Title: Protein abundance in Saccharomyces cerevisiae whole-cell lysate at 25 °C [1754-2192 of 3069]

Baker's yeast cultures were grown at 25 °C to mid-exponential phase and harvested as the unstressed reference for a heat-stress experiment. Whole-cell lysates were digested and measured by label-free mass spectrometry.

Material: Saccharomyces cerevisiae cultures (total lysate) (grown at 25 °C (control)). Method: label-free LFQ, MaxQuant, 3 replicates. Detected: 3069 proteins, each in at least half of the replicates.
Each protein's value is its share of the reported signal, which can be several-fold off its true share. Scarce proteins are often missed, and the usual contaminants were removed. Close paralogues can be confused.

rank	gene	name	abundance (ppm)
1754	YJR142W	Uncharacterized protein YJR142W	20
1755	YAP1802	Clathrin coat assembly protein AP180B	20
1756	CHK1	Serine/threonine-protein kinase CHK1	20
1757	KRE5	Killer toxin-resistance protein 5	20
1758	GCG1	Glutathione-specific gamma-glutamylcyclotransferase	20
1759	STE20	Serine/threonine-protein kinase STE20	20
1760	MDH2	Malate dehydrogenase, cytoplasmic	20
1761	SDS3	Transcriptional regulatory protein SDS3	20
1762	YHR122W	MIP18 family protein YHR122W	20
1763	ENA2/ENA5	Sodium/potassium exporting P-type ATPase 2	20
1764	RPB9	DNA-directed RNA polymerase II subunit RPB9	20
1765	SWC4	SWR1-complex protein 4	20
1766	MRPS9	Small ribosomal subunit protein uS9m	20
1767	UGA2	Succinate-semialdehyde dehydrogenase [NADP(+)]	20
1768	CFT2	Cleavage factor two protein 2	20
1769	MIC10	MICOS complex subunit MIC10	20
1770	ERP3	Protein ERP3	20
1771	BUD2	Inhibitory regulator protein BUD2/CLA2	20
1772	YHR097C	Uncharacterized protein YHR097C	20
1773	ALG2	Alpha-1,3/1,6-mannosyltransferase ALG2	20
1774	PAN3	PAN2-PAN3 deadenylation complex subunit PAN3	20
1775	NUP170	Nucleoporin NUP170	20
1776	RSM10	Small ribosomal subunit protein uS10m	20
1777	MIA40	Mitochondrial intermembrane space import and assembly protein 40	20
1778	TY2B-GR2/TY2B-F/TY2B-GR1/…	Transposon Ty2-GR2 Gag-Pol polyprotein	20
1779	BRE5	UBP3-associated protein BRE5	20
1780	RFC2	Replication factor C subunit 2	20
1781	YCR090C	UPF0587 protein YCR090C	20
1782	RGD2	Rho-GTPase-activating protein RGD2	20
1783	NUS1	Dehydrodolichyl diphosphate synthase complex subunit NUS1	20
1784	ECM32	Putative ATP-dependent RNA helicase ECM32	20
1785	PEA2	Protein PEA2	20
1786	CDC34	Ubiquitin-conjugating enzyme E2-34 kDa	20
1787	CDC24	Cell division control protein 24	19
1788	UBP10	Ubiquitin carboxyl-terminal hydrolase 10	19
1789	SER3	D-3-phosphoglycerate dehydrogenase 1	19
1790	SFC1	Succinate/fumarate mitochondrial transporter	19
1791	PSK1	Serine/threonine-protein kinase PSK1	19
1792	DPB4	DNA polymerase epsilon subunit D	19
1793	YFR016C	Uncharacterized protein YFR016C	19
1794	YOR283W	Broad-specificity phosphatase YOR283W	19
1795	DLD2	D-2-hydroxyglutarate--pyruvate transhydrogenase DLD2	19
1796	IGO1	mRNA stability protein IGO1	19
1797	MRS6	Rab proteins geranylgeranyltransferase component A	19
1798	YDR061W	Uncharacterized ABC transporter ATP-binding protein YDR061W	19
1799	NOP8	60S ribosome subunit biogenesis protein NOP8	19
1800	INP54	Phosphatidylinositol 4,5-bisphosphate 5-phosphatase INP54	19
1801	PUP2	Proteasome subunit alpha type-5	19
1802	EAF3	Chromatin modification-related protein EAF3	19
1803	COQ3	Ubiquinone biosynthesis O-methyltransferase, mitochondrial	19
1804	PSY2	Serine/threonine-protein phosphatase 4 regulatory subunit 3	19
1805	CDC14	Tyrosine-protein phosphatase CDC14	19
1806	LDB7	Chromatin structure-remodeling complex protein RSC14	19
1807	PKC1	Protein kinase C-like 1	19
1808	STT4	Phosphatidylinositol 4-kinase STT4	19
1809	CYB5	Cytochrome b5	19
1810	LEO1	RNA polymerase-associated protein LEO1	19
1811	SIS2	Phosphopantothenoylcysteine decarboxylase subunit SIS2	19
1812	ORM2	Protein ORM2	19
1813	LIP5	Lipoyl synthase, mitochondrial	19
1814	NAM9	Small ribosomal subunit protein uS4m	19
1815	TPK3	cAMP-dependent protein kinase type 3	19
1816	CUE3	RQC trigger complex subunit CUE3	18
1817	SCY1	Protein kinase-like protein SCY1	18
1818	CKS1	Cyclin-dependent kinases regulatory subunit	18
1819	SIT4	Serine/threonine-protein phosphatase PP1-1	18
1820	PBS2	MAP kinase kinase PBS2	18
1821	NOP13	Nucleolar protein 13	18
1822	MOT1	TATA-binding protein-associated factor MOT1	18
1823	PMT1	Dolichyl-phosphate-mannose--protein mannosyltransferase 1	18
1824	BUD32	EKC/KEOPS complex subunit BUD32	18
1825	ACS1	Acetyl-coenzyme A synthetase 1	18
1826	TUP1	General transcriptional corepressor TUP1	18
1827	NSG1	Protein NSG1	18
1828	SSQ1	Iron-sulfur cluster biogenesis chaperone, mitochondrial	18
1829	TRR2	Thioredoxin reductase 2, mitochondrial	18
1830	SAS4	Something about silencing protein 4	18
1831	DBP8	ATP-dependent RNA helicase DBP8	18
1832	KEX1	Pheromone-processing carboxypeptidase KEX1	18
1833	PHO91	Low-affinity phosphate transporter PHO91	18
1834	PYK2	Pyruvate kinase 2	18
1835	MDV1	Mitochondrial division protein 1	18
1836	YLR460C	Uncharacterized protein YLR460C	18
1837	NAB6	RNA-binding protein NAB6	18
1838	MGR1	Mitochondrial inner membrane i-AAA protease supercomplex subunit MGR1	18
1839	MRPL15	Large ribosomal subunit protein mL57	18
1840	IXR1	Intrastrand cross-link recognition protein	18
1841	TYR1	Prephenate dehydrogenase [NADP(+)]	18
1842	PUP1	Proteasome subunit beta type-2	18
1843	CAF40	Protein CAF40	18
1844	IRC24	Benzil reductase ((S)-benzoin forming) IRC24	18
1845	YME2	Mitochondrial escape protein 2	18
1846	CPA1	Carbamoyl phosphate synthase arginine-specific small chain	18
1847	SPF1	Endoplasmic reticulum transmembrane helix translocase	18
1848	CAN1	Arginine permease CAN1	18
1849	RHO2	GTP-binding protein RHO2	18
1850	DAP1	Damage response protein 1	18
1851	LNP1	Endoplasmic reticulum junction formation protein lunapark	18
1852	CYR1	Adenylate cyclase	17
1853	SKN7	Transcription factor SKN7	17
1854	YBP2	YAP1-binding protein 2	17
1855	YER152C	Uncharacterized protein YER152C	17
1856	YPQ1	Vacuolar lysine transporter YPQ1	17
1857	NCS2	Cytoplasmic tRNA 2-thiolation protein 2	17
1858	AIR1	Protein AIR1	17
1859	RLF2	Chromatin assembly factor 1 subunit A	17
1860	NGL2	RNA exonuclease NGL2	17
1861	GOR1	Glyoxylate reductase 1	17
1862	RPC17	DNA-directed RNA polymerase III subunit RPC9	17
1863	MRPL40	Large ribosomal subunit protein uL24m	17
1864	RPC37	DNA-directed RNA polymerase III subunit RPC5	17
1865	HBS1	Elongation factor 1 alpha-like protein	17
1866	IOC4	ISWI one complex protein 4	17
1867	MGR3	Mitochondrial inner membrane i-AAA protease supercomplex subunit MGR3	17
1868	MIL1	Probable lipase MIL1	17
1869	YBT1	ATP-dependent bile acid permease	17
1870	PCF11	Protein PCF11	17
1871	YKE2	Prefoldin subunit 6	17
1872	YEL043W	Uncharacterized protein YEL043W	17
1873	AIM36	Altered inheritance of mitochondria protein 36, mitochondrial	17
1874	GDB1	Glycogen debranching enzyme	17
1875	MRC1	Mediator of replication checkpoint protein 1	17
1876	IRR1	Cohesin subunit SCC3	17
1877	UBX3	UBX domain-containing protein 3	17
1878	RXT2	Transcriptional regulatory protein RXT2	17
1879	MSR1	Arginine--tRNA ligase, mitochondrial	17
1880	HRK1	Serine/threonine-protein kinase HRK1	17
1881	GCD14	tRNA (adenine(58)-N(1))-methyltransferase catalytic subunit TRM61	17
1882	CMK1	Calcium/calmodulin-dependent protein kinase I	17
1883	MHP1	MAP-homologous protein 1	17
1884	ANP1	Mannan polymerase II complex ANP1 subunit	17
1885	CTF4	DNA polymerase alpha-binding protein	17
1886	CEM1	3-oxoacyl-[acyl-carrier-protein] synthase homolog	17
1887	TGL4	Triacylglycerol lipase 4	17
1888	GAL83	SNF1 protein kinase subunit beta-3	17
1889	UBP7	Ubiquitin carboxyl-terminal hydrolase 7	17
1890	FAL1	ATP-dependent RNA helicase FAL1	17
1891	REH1	Cytoplasmic 60S subunit biogenesis factor REH1	17
1892	FKH1	Fork head protein homolog 1	16
1893	CWP1	Cell wall protein CWP1	16
1894	PTC7	Protein phosphatase 2C homolog 7, mitochondrial	16
1895	DIP2	U3 small nucleolar RNA-associated protein 12	16
1896	MET7	Folylpolyglutamate synthase	16
1897	TFA1	Transcription initiation factor IIE subunit alpha	16
1898	KAP114	Importin subunit beta-5	16
1899	CCW14	Covalently-linked cell wall protein 14	16
1900	SSH1	Sec sixty-one protein homolog	16
1901	TRS31	Trafficking protein particle complex subunit 31	16
1902	AFG1	Protein AFG1	16
1903	SPP382	Pre-mRNA-splicing factor SPP382	16
1904	RSC1	Chromatin structure-remodeling complex subunit RSC1	16
1905	SMC1	Structural maintenance of chromosomes protein 1	16
1906	PEX14	Peroxisomal membrane protein PEX14	16
1907	EGH1	Ergosteryl-beta-glucosidase	16
1908	SCO2	Protein SCO2, mitochondrial	16
1909	TRS130	Trafficking protein particle complex II-specific subunit 130	16
1910	UBX7	UBX domain-containing protein 7	16
1911	TY2A-C/TY2A-DR3/TY2A-OR1/…	Transposon Ty2-C Gag polyprotein	16
1912	CAB3	Coenzyme A biosynthesis protein 3	16
1913	OSH3	Oxysterol-binding protein homolog 3	16
1914	FBP26	Fructose-2,6-bisphosphatase	16
1915	FOL1	Folic acid synthesis protein FOL1	16
1916	PGD1	Mediator of RNA polymerase II transcription subunit 3	16
1917	RAM2	Protein farnesyltransferase/geranylgeranyltransferase type-1 subunit alpha	16
1918	MRPL19	Large ribosomal subunit protein uL11m	16
1919	FAT1	Very long-chain fatty acid transport protein	16
1920	CPR4	Peptidyl-prolyl cis-trans isomerase CPR4	16
1921	SUC2	Invertase 2	16
1922	VTS1	RNA-binding protein VTS1	16
1923	HSM3	DNA mismatch repair protein HSM3	16
1924	VTC5	Vacuole transporter chaperone complex subunit 5	16
1925	BEM1	Bud emergence protein 1	16
1926	RPC11	DNA-directed RNA polymerase III subunit RPC10	16
1927	XPT1	Xanthine phosphoribosyltransferase 1	16
1928	TAF10	SAGA complex/transcription factor TFIID complex subunit TAF10	16
1929	PRP16	Pre-mRNA-splicing factor ATP-dependent RNA helicase PRP16	16
1930	RCY1	Recyclin-1	16
1931	REP1	Partitioning protein REP1	16
1932	RNT1	Ribonuclease 3	16
1933	ESS1	Peptidyl-prolyl cis-trans isomerase ESS1	16
1934	CIR1	Probable electron transfer flavoprotein subunit beta	16
1935	PDE2	3',5'-cyclic-nucleotide phosphodiesterase 2	16
1936	GTT1	Glutathione S-transferase 1	16
1937	YCR043C	Uncharacterized protein YCR043C	16
1938	USA1	U1 SNP1-associating protein 1	16
1939	NUP42	Nucleoporin NUP42	15
1940	TAH18	NADPH-dependent diflavin oxidoreductase 1	15
1941	DIM1	Dimethyladenosine transferase	15
1942	YPK2	Serine/threonine-protein kinase YPK2/YKR2	15
1943	MSW1	Tryptophan--tRNA ligase, mitochondrial	15
1944	ELP4	Elongator complex protein 4	15
1945	TOA1	Transcription initiation factor IIA large subunit	15
1946	CDC55	Protein phosphatase PP2A regulatory subunit B	15
1947	CTR86	Ataxin-10 homolog	15
1948	NMA2	Nicotinamide/nicotinic acid mononucleotide adenylyltransferase 2	15
1949	PSP1	Protein PSP1	15
1950	NIP7	60S ribosome subunit biogenesis protein NIP7	15
1951	PIH1	Protein interacting with Hsp90 1	15
1952	PCC1	EKC/KEOPS complex subunit PCC1	15
1953	CST26	2-acyl-1-lysophosphatidylinositol acyltransferase	15
1954	ERG29	Ergosterol biosynthesis protein 29	15
1955	MLC2	Myosin light chain 2	15
1956	LEA1	U2 small nuclear ribonucleoprotein A'	15
1957	FAU1	5-formyltetrahydrofolate cyclo-ligase	15
1958	ASE1	Anaphase spindle elongation protein	15
1959	PSG1	PMA1 stabilization in the Golgi protein 1	15
1960	SKI6	Exosome complex component SKI6	15
1961	ARC18	Actin-related protein 2/3 complex subunit 3	15
1962	RHO5	GTP-binding protein RHO5	15
1963	STE12	Protein STE12	15
1964	PTC1	Protein phosphatase 2C homolog 1	15
1965	ACK1	Activator of C kinase protein 1	15
1966	MOB1	DBF2 kinase activator protein MOB1	15
1967	TRM9	tRNA (carboxymethyluridine(34)-5-O)-methyltransferase	15
1968	PHO90	Low-affinity phosphate transporter PHO90	15
1969	BIM1	Protein BIM1	15
1970	PEX29	Peroxisomal membrane protein PEX29	15
1971	SRB2	Mediator of RNA polymerase II transcription subunit 20	14
1972	DCD1	Deoxycytidylate deaminase	14
1973	APS3	AP-3 complex subunit sigma	14
1974	HST1	NAD-dependent protein deacetylase HST1	14
1975	MOB2	CBK1 kinase activator protein MOB2	14
1976	FOB1	DNA replication fork-blocking protein FOB1	14
1977	PEP5	E3 ubiquitin-protein ligase PEP5	14
1978	BNR1	BNI1-related protein 1	14
1979	HSE1	Class E vacuolar protein-sorting machinery protein HSE1	14
1980	COQ8	Atypical kinase COQ8, mitochondrial	14
1981	HRT1	RING-box protein HRT1	14
1982	LSM7	LSM complex subunit LSM7	14
1983	ECM38	Glutathione hydrolase proenzyme	14
1984	NPP1	Ectonucleotide pyrophosphatase/phosphodiesterase 1	14
1985	SRC1	Inner nuclear membrane protein SRC1	14
1986	WHI2	Growth regulation protein	14
1987	KTR7	Probable mannosyltransferase KTR7	14
1988	SIP5	Protein SIP5	14
1989	SMC4	Structural maintenance of chromosomes protein 4	14
1990	BRF1	Transcription factor IIIB 70 kDa subunit	14
1991	NUP49	Nucleoporin NUP49/NSP49	14
1992	MIC27	MICOS complex subunit MIC27	14
1993	RSM27	Small ribosomal subunit protein mS33	14
1994	PDR17	Phosphatidylinositol transfer protein PDR17	14
1995	PDR5	Pleiotropic ABC efflux transporter of multiple drugs	14
1996	BUR2	Protein BUR2	14
1997	TPT1	tRNA 2'-phosphotransferase	14
1998	TSR3	18S rRNA aminocarboxypropyltransferase	14
1999	SET2	Histone-lysine N-methyltransferase, H3 lysine-36 specific	14
2000	GRH1	GRASP65 homolog protein 1	14
2001	RML2	Large ribosomal subunit protein uL2m	14
2002	SEM1	26S proteasome complex subunit SEM1	14
2003	OPY2	Protein OPY2	14
2004	YDR391C	Uncharacterized protein YDR391C	14
2005	CTF18	Chromosome transmission fidelity protein 18	14
2006	ATG7	Ubiquitin-like modifier-activating enzyme ATG7	14
2007	SGF73	SAGA complex subunit SGF73	14
2008	RPA43	DNA-directed RNA polymerase I subunit RPA43	14
2009	BEM4	GTPase-GDP dissociation stimulator BEM4	14
2010	COQ11	MIOREX complex component 2	14
2011	YJR096W	Uncharacterized oxidoreductase YJR096W	14
2012	OST2	Dolichyl-diphosphooligosaccharide--protein glycosyltransferase subunit OST2	13
2013	TAF9	SAGA complex/transcription factor TFIID complex subunit TAF9	13
2014	YPI1	Type 1 phosphatases regulator YPI1	13
2015	RSC3	Chromatin structure-remodeling complex protein RSC3	13
2016	MRPS8	Small ribosomal subunit protein uS8m	13
2017	MRS4	Mitochondrial RNA-splicing protein MRS4	13
2018	RPC34	DNA-directed RNA polymerase III subunit RPC6	13
2019	CAT5	5-demethoxyubiquinone hydroxylase, mitochondrial	13
2020	NMD2	Nonsense-mediated mRNA decay protein 2	13
2021	MRPL16	Large ribosomal subunit protein uL16m	13
2022	EXP1	ER export of PMA1 protein 1	13
2023	TRS33	Trafficking protein particle complex subunit 33	13
2024	GEF1	Anion/proton exchange transporter GEF1	13
2025	SEC3	Exocyst complex component SEC3	13
2026	PIN3	[PSI+] inducibility protein 3	13
2027	SPT15	TATA-box-binding protein	13
2028	PRR1	Serine/threonine-protein kinase PRR1	13
2029	PSY4	Serine/threonine-protein phosphatase 4 regulatory subunit 2	13
2030	VBA4	Vacuolar basic amino acid transporter 4	13
2031	RSM23	Small ribosomal subunit protein mS29	13
2032	YLR225C	Uncharacterized SVF1-like protein YLR225C	13
2033	MXR1	Peptide methionine sulfoxide reductase	13
2034	PEX5	Peroxisomal targeting signal receptor	13
2035	CTT1	Catalase T	13
2036	AMS1	Alpha-mannosidase	13
2037	CCW12	Covalently-linked cell wall protein 12	13
2038	VMA10	V-type proton ATPase subunit G	13
2039	TRX3	Thioredoxin-3, mitochondrial	13
2040	IWR1	RNA polymerase II nuclear localization protein IWR1	13
2041	AGP1	General amino acid permease AGP1	13
2042	TFG1	Transcription initiation factor IIF subunit alpha	13
2043	ISW2	ISWI chromatin-remodeling complex ATPase ISW2	13
2044	MET3	Sulfate adenylyltransferase	13
2045	NDC80	Kinetochore protein NDC80	13
2046	SUM1	Suppressor of mar1-1 protein	13
2047	PLB1	Lysophospholipase 1	13
2048	PUS9	tRNA pseudouridine(32) synthase, mitochondrial	13
2049	NHP10	Non-histone protein 10	13
2050	SPE4	Spermine synthase SPE4	13
2051	GPA1	Guanine nucleotide-binding protein alpha-1 subunit	13
2052	SIF2	SIR4-interacting protein SIF2	13
2053	RPC31	DNA-directed RNA polymerase III subunit RPC7	13
2054	PST1	Cell wall mannoprotein PST1	13
2055	SEA4	SEH-associated protein 4	13
2056	RTC1	Restriction of telomere capping protein 1	13
2057	MRPL6	Large ribosomal subunit protein uL6m	13
2058	HAL5	Serine/threonine-protein kinase HAL5	13
2059	PTM1	Membrane protein PTM1	13
2060	SQS1	Protein SQS1	13
2061	CDC23	Anaphase-promoting complex subunit CDC23	13
2062	VRG4	GDP-mannose transporter 1	13
2063	TRM8	tRNA (guanine-N(7)-)-methyltransferase	13
2064	SWD2	COMPASS component SWD2	13
2065	SEC9	Protein transport protein SEC9	13
2066	RSM28	Small ribosomal subunit protein mS46	13
2067	TGL3	Triacylglycerol lipase 3	13
2068	CAC2	Chromatin assembly factor 1 subunit B	13
2069	RPN14	26S proteasome regulatory subunit RPN14	12
2070	YPK9	Vacuolar cation-transporting ATPase YPK9	12
2071	INM1	Inositol monophosphatase 1	12
2072	RPO41	DNA-directed RNA polymerase, mitochondrial	12
2073	RSA4	Ribosome assembly protein 4	12
2074	DUS1	tRNA-dihydrouridine(16/17) synthase [NAD(P)(+)]	12
2075	KEL2	Kelch repeat-containing protein 2	12
2076	MRPL10	Large ribosomal subunit protein uL15m	12
2077	STE11	Serine/threonine-protein kinase STE11	12
2078	SGM1	Protein SGM1	12
2079	BNA4	Kynurenine 3-monooxygenase	12
2080	ALG13	UDP-N-acetylglucosamine transferase subunit ALG13	12
2081	RBS1	RNA-binding suppressor of PAS kinase protein 1	12
2082	EMC3	ER membrane protein complex subunit 3	12
2083	YDR476C	Uncharacterized protein YDR476C	12
2084	IAH1	Isoamyl acetate-hydrolyzing esterase	12
2085	TUB4	Tubulin gamma chain	12
2086	RRD1	Serine/threonine-protein phosphatase 2A activator 1	12
2087	GPN2	GPN-loop GTPase 2	12
2088	MRM1	rRNA methyltransferase 1, mitochondrial	12
2089	SHQ1	Protein SHQ1	12
2090	CST6	ATF/CREB activator 2	12
2091	YCF1	Metal resistance protein YCF1	12
2092	UPF3	Nonsense-mediated mRNA decay protein 3	12
2093	RIF1	Telomere length regulator protein RIF1	12
2094	PUN1	Protein PUN1	12
2095	YSH1	Endoribonuclease YSH1	12
2096	MRX12	MIOREX complex component 12	12
2097	ALG1	Chitobiosyldiphosphodolichol beta-mannosyltransferase	12
2098	YIP3	Prenylated Rab acceptor 1	12
2099	YER034W	Uncharacterized protein YER034W	12
2100	THO2	THO complex subunit 2	12
2101	COX12	Cytochrome c oxidase subunit 12, mitochondrial	12
2102	RSM7	Small ribosomal subunit protein uS7m	12
2103	STE18	Guanine nucleotide-binding protein subunit gamma	12
2104	PPA2	Inorganic pyrophosphatase, mitochondrial	12
2105	HAL9	Halotolerance protein 9	12
2106	FMP10	Uncharacterized mitochondrial membrane protein FMP10	12
2107	STU2	Protein STU2	12
2108	MCM2	DNA replication licensing factor MCM2	12
2109	SSL1	General transcription and DNA repair factor IIH subunit SSL1	12
2110	DOT6	Transcriptional regulatory protein DOT6	12
2111	TAF5	SAGA complex/transcription factor TFIID complex subunit TAF5	12
2112	PDC6	Pyruvate decarboxylase isozyme 3	12
2113	YND1	Golgi apyrase	12
2114	BZZ1	Protein BZZ1	12
2115	ODC2	Mitochondrial 2-oxodicarboxylate carrier 2	12
2116	NTE1	Lysophospholipase NTE1	12
2117	NAT2	Putative N-terminal acetyltransferase 2	12
2118	LSM1	LSM1-LSM7 complex subunit LSM1	12
2119	YMC1	Mitochondrial glycine transporter YMC1	12
2120	RAM1	Protein farnesyltransferase subunit beta	12
2121	TKL2	Transketolase 2	12
2122	NOP9	Nucleolar protein 9	12
2123	YIP5	Protein YIP5	12
2124	YGR017W	Uncharacterized protein YGR017W	12
2125	DFG5	Mannan endo-1,6-alpha-mannosidase DFG5	12
2126	SPT3	SAGA complex subunit SPT3	12
2127	NHP6B	Non-histone chromosomal protein 6B	12
2128	NAR1	Cytosolic Fe-S cluster assembly factor NAR1	12
2129	NUP116	Nucleoporin NUP116/NSP116	11
2130	COG4	Conserved oligomeric Golgi complex subunit 4	11
2131	KRE9	Cell wall synthesis protein KRE9	11
2132	CNA1	Serine/threonine-protein phosphatase 2B catalytic subunit A1	11
2133	NVJ1	Nucleus-vacuole junction protein 1	11
2134	PMT4	Dolichyl-phosphate-mannose--protein mannosyltransferase 4	11
2135	FAP7	Adenylate kinase isoenzyme 6 homolog FAP7	11
2136	COY1	Protein CASP	11
2137	BRR2	Pre-mRNA-splicing helicase BRR2	11
2138	BUD17	Putative pyridoxal kinase BUD17	11
2139	RNY1	Ribonuclease T2-like	11
2140	LDB19	Protein LDB19	11
2141	YBR238C	RNA-binding protein RMD9-like, mitochondrial	11
2142	PRP39	Pre-mRNA-processing factor 39	11
2143	RIB2	Bifunctional protein RIB2	11
2144	TAF1	Transcription initiation factor TFIID subunit 1	11
2145	ODC1	Mitochondrial 2-oxodicarboxylate carrier 1	11
2146	ACF4	Assembly-complementing factor 4	11
2147	COQ6	Ubiquinone biosynthesis monooxygenase COQ6, mitochondrial	11
2148	SPC110	Spindle pole body component 110	11
2149	HIF1	HAT1-interacting factor 1	11
2150	SCD5	Protein SCD5	11
2151	TPM2	Tropomyosin-2	11
2152	RAD3	General transcription and DNA repair factor IIH helicase subunit XPD/RAD3	11
2153	BRE2	COMPASS component BRE2	11
2154	SRB4	Mediator of RNA polymerase II transcription subunit 17	11
2155	YCK3	Casein kinase I homolog 3	11
2156	SNU114	Pre-mRNA-splicing factor SNU114	11
2157	ABD1	mRNA cap guanine-N(7) methyltransferase	11
2158	SYF1	Pre-mRNA-splicing factor SYF1	11
2159	SEC10	Exocyst complex component SEC10	11
2160	RGP1	Guanine nucleotide exchange factor subunit RGP1	11
2161	PBP1	PAB1-binding protein 1	11
2162	EXO70	Exocyst complex component EXO70	11
2163	YLR126C	Putative glutamine amidotransferase YLR126C	11
2164	RKM4	Ribosomal lysine N-methyltransferase 4	11
2165	YPT32	GTP-binding protein YPT32/YPT11	11
2166	MSH1	DNA mismatch repair protein MSH1, mitochondrial	11
2167	CKA1	Casein kinase II subunit alpha	11
2168	ARD1	N-terminal acetyltransferase A complex catalytic subunit ARD1	11
2169	SOK1	Protein SOK1	11
2170	DNF1	Phospholipid-transporting ATPase DNF1	11
2171	UGO1	Mitochondrial fusion and transport protein UGO1	11
2172	IRA1	Inhibitory regulator protein IRA1	11
2173	TOR1	Serine/threonine-protein kinase TOR1	11
2174	AEP2	ATPase expression protein 2, mitochondrial	11
2175	PHO81	Phosphate system positive regulatory protein PHO81	11
2176	TMA22	Translation machinery-associated protein 22	11
2177	ENT4	Epsin-4	11
2178	DEG1	tRNA pseudouridine(38/39) synthase	11
2179	AXL1	Putative protease AXL1	11
2180	SIP3	Membrane-anchored lipid-binding protein SIP3	11
2181	NBP35	Cytosolic Fe-S cluster assembly factor NBP35	11
2182	AIR2	Protein AIR2	11
2183	RSC30	Chromatin structure-remodeling complex protein RSC30	11
2184	BNA7	Kynurenine formamidase	11
2185	EBP2	rRNA-processing protein EBP2	11
2186	ADD66	Proteasome assembly chaperone 2	11
2187	SPC29	Spindle pole component 29	11
2188	MRPL8	Large ribosomal subunit protein bL17m	11
2189	ECM15	UPF0045 protein ECM15	11
2190	NOP19	Nucleolar protein 19	11
2191	YAP3	AP-1-like transcription factor YAP3	11
2192	PBR1	Uncharacterized oxidoreductase YNL181W	11